== PC 20:0_22:4 ==

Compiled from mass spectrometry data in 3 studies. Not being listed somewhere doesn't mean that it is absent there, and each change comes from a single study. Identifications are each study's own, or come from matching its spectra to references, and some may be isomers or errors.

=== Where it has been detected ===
- MCF-7 cells (Homo sapiens) — 1 study
- bone marrow-derived macrophages (Mus musculus) — 1 study
- white adipose tissue (Myotis lucifugus) — 1 study

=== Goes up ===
- bone marrow-derived macrophages from mice; LPS plus IFNγ vs untreated: 2.4× (n=4)

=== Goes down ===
- bone marrow-derived macrophages from mice; hippuric acid pre-treatment vs none, both stimulated with LPS plus IFNγ: 1.6× (n=4)